# Vitis vinifera VIT_10s0597g00030 Thioredoxin domain-containing protein [F6HRW7]

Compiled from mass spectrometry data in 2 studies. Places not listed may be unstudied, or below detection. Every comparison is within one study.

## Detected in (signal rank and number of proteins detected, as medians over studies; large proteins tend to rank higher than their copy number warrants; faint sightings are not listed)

young leaf (Vitis vinifera with Grapevine red blotch virus) | rank 640 of 2400 (1 study)
leaf | rank 740 of 2900 (1 study)
young leaf | rank 670 of 2400 (1 study)
leaf (Vitis vinifera with Grapevine red blotch virus) | rank 790 of 3000 (1 study)
leaf petiole (Vitis vinifera with Grapevine red blotch virus) | rank 1200 of 4000 (1 study)
leaf petiole | rank 1200 of 3900 (1 study)
berry mesocarp | rank 840 of 1400 (1 study)

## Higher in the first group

berry mesocarp of Niagara Rosada grapevine | post-veraison vs veraison | 1.5-fold (n=3)